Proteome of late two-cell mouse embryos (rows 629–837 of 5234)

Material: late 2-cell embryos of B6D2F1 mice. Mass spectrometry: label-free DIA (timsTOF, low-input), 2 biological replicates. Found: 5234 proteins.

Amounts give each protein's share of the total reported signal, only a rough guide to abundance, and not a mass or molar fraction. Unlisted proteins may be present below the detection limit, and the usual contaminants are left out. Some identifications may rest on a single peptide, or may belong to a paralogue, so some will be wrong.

  Ndufs1 | 240 ppm
  Eif2s3x | 240 ppm
  Dcaf8 | 240 ppm
  Rab18 | 240 ppm
  Rbbp7 | 240 ppm
  Rps19 | 240 ppm
  Rtcb | 240 ppm
  Sec31a | 240 ppm
  Pitrm1 | 240 ppm
  Mark2 | 230 ppm
  Ubfd1 | 230 ppm
  Pcbp2 | 230 ppm
  Itsn2 | 230 ppm
  Fbp1 | 230 ppm
  Stat3 | 230 ppm
  Slc12a9 | 230 ppm
  Psma4 | 230 ppm
  Stx17 | 230 ppm
  Dnaja3 | 230 ppm
  Dync1li1 | 230 ppm
  Ebpl | 230 ppm
  Rpl8 | 230 ppm
  Ppox | 230 ppm
  Actr3 | 230 ppm
  Usp14 | 230 ppm
  Vps29 | 230 ppm
  Dclk2 | 220 ppm
  Nudt7 | 220 ppm
  Ppp1ca | 220 ppm
  Tpd52l2 | 220 ppm
  Vma12 | 220 ppm
  Khsrp | 220 ppm
  Nap1l1 | 220 ppm
  Eif5a | 220 ppm
  Pdpk1 | 220 ppm
  Ccdc6 | 220 ppm
  Sucla2 | 220 ppm
  Cox5b | 220 ppm
  Timm44 | 220 ppm
  Sil1 | 220 ppm
  Vma21 | 220 ppm
  Ppm1b | 220 ppm
  Usp15 | 220 ppm
  Sumo2 | 220 ppm
  Ncstn | 210 ppm
  Gnl1 | 210 ppm
  Pgrmc2 | 210 ppm
  Pgam5 | 210 ppm
  Arpc2 | 210 ppm
  Abhd16a | 210 ppm
  Napa | 210 ppm
  Lman2 | 210 ppm
  Copg2 | 210 ppm
  Ruvbl2 | 210 ppm
  Trrap | 210 ppm
  Ovgp1 | 210 ppm
  Dcun1d1 | 210 ppm
  Pdzk1 | 210 ppm
  Farsb | 210 ppm
  Topbp1 | 210 ppm
  Myo5b | 210 ppm
  Lsm2 | 210 ppm
  Mapre2 | 210 ppm
  Mthfd1l | 210 ppm
  Psmb2 | 210 ppm
  Dars1 | 210 ppm
  Ehmt2 | 210 ppm
  Lyrm4 | 210 ppm
  Hnrnpu | 210 ppm
  Fsd1 | 210 ppm
  Ube2q2 | 210 ppm
  Pgp | 210 ppm
  Psmd1 | 210 ppm
  Usp7 | 200 ppm
  Cyc1 | 200 ppm
  Metap2 | 200 ppm
  Psmd9 | 200 ppm
  Atp1a3 | 200 ppm
  Preb | 200 ppm
  Dnaja2 | 200 ppm
  Psmb5 | 200 ppm
  Hat1 | 200 ppm
  Rab5a | 200 ppm
  Pigs | 200 ppm
  Accsl | 200 ppm
  Ppp2ca | 200 ppm
  Reep5 | 200 ppm
  Ddx39b | 200 ppm
  Naxe | 200 ppm
  Tax1bp3 | 200 ppm
  Cars1 | 200 ppm
  Pfkl | 200 ppm
  Aldh1b1 | 200 ppm
  Wdr5 | 200 ppm
  Lpin2 | 200 ppm
  Cul4b | 200 ppm
  Atp5f1e | 200 ppm
  Ncl | 200 ppm
  Sypl1 | 200 ppm
  Eif4a2 | 200 ppm
  Psmd3 | 200 ppm
  Nrdc | 200 ppm
  Pex14 | 200 ppm
  Rab22a | 190 ppm
  Pik3cd | 190 ppm
  Creld2 | 190 ppm
  Tfam | 190 ppm
  Strn | 190 ppm
  Slc30a3 | 190 ppm
  Amacr | 190 ppm
  Ctps2 | 190 ppm
  Ehd3 | 190 ppm
  Dnajc3 | 190 ppm
  Pik3r1 | 190 ppm
  Arpc3 | 190 ppm
  Mphosph10 | 190 ppm
  Ptgis | 190 ppm
  Eif6 | 190 ppm
  Adpgk | 190 ppm
  Adh1 | 190 ppm
  Ruvbl1 | 190 ppm
  Rpl3 | 190 ppm
  Eci1 | 190 ppm
  Sbds | 190 ppm
  Ndufb6 | 190 ppm
  Pgd | 190 ppm
  Psmc2 | 190 ppm
  Atp5mg | 190 ppm
  Tnpo1 | 190 ppm
  Trap1 | 190 ppm
  Snx3 | 190 ppm
  Gfus | 190 ppm
  Snx9 | 190 ppm
  Me2 | 190 ppm
  Ndufb10 | 190 ppm
  Tars1 | 190 ppm
  Naa30 | 190 ppm
  Efl1 | 190 ppm
  Dclk1 | 190 ppm
  Rps20 | 180 ppm
  Rpl10 | 180 ppm
  Pfdn2 | 180 ppm
  Mdm4 | 180 ppm
  Cops6 | 180 ppm
  Etfa | 180 ppm
  Tet2 | 180 ppm
  Rpl15 | 180 ppm
  Man2c1 | 180 ppm
  Pccb | 180 ppm
  Gatd3 | 180 ppm
  Rnf123 | 180 ppm
  Eif3c | 180 ppm
  Sfpq | 180 ppm
  Psma2 | 180 ppm
  Rab10 | 180 ppm
  Chek1 | 180 ppm
  Copg1 | 180 ppm
  Tcl1b2 | 180 ppm
  Rpl27 | 180 ppm
  Ppp2r5c | 180 ppm
  Rhot2 | 180 ppm
  Micos13 | 180 ppm
  Rab4b | 180 ppm
  Dnajc8 | 180 ppm
  Rpl17 | 180 ppm
  Hdac6 | 180 ppm
  Ckap5 | 180 ppm
  Adh5 | 180 ppm
  Ssrp1 | 180 ppm
  Arpc1b | 180 ppm
  Lsm3 | 180 ppm
  Hnrnpa1 | 180 ppm
  Ctbp2 | 170 ppm
  Isyna1 | 170 ppm
  Atp6ap2 | 170 ppm
  Gnb2 | 170 ppm
  Pex13 | 170 ppm
  Ppp4r1 | 170 ppm
  Pdlim1 | 170 ppm
  Acly | 170 ppm
  Stbd1 | 170 ppm
  Dhodh | 170 ppm
  Ehd4 | 170 ppm
  Tnks1bp1 | 170 ppm
  Sh3bgrl3 | 170 ppm
  Cnot1 | 170 ppm
  Rps15a | 170 ppm
  Eif3i | 170 ppm
  Sdhb | 170 ppm
  Atp5pd | 170 ppm
  Clic4 | 170 ppm
  Atp5mk | 170 ppm
  Tusc3 | 170 ppm
  Dcp1a | 170 ppm
  Pgm1 | 170 ppm
  Aars1 | 170 ppm
  Osbpl8 | 170 ppm
  Cap1 | 170 ppm
  Spast | 170 ppm
  Slc25a15 | 170 ppm
  Hectd1 | 170 ppm
  Dtx2 | 170 ppm
  Chchd6 | 170 ppm
  Pi4k2a | 170 ppm
  Rps11 | 170 ppm
  Epb41l2 | 170 ppm
  Idh3g | 170 ppm
  Cox6a1 | 170 ppm
  Phgdh | 170 ppm